**Mouse cecum polar metabolites: high-fat high-sucrose versus high-fat diet (positive ion mode)**

Male C57BL/6J mice were fed a high-fat diet or a high-fat diet with added sucrose (Western diet) for 30 weeks from 8 weeks of age. Comparing these two isolates the effect of extra sucrose on a high-fat background. Cecum polar metabolites were measured by targeted LC-MS/MS in positive ion mode.

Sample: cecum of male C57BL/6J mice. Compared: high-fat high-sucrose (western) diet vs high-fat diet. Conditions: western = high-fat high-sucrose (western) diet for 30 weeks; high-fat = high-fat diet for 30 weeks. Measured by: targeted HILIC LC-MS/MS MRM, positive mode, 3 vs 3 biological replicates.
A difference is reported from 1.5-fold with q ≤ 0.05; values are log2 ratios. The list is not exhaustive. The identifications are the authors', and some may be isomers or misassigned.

Of 88 compounds compared, none was higher and 1 lower in “western” than in “high-fat”.

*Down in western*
molecule	log2 fold change	replicates agreeing	q
Adenosine	-1.3	3/3	0.005

Adenosine is lower when sucrose is added to the high-fat diet.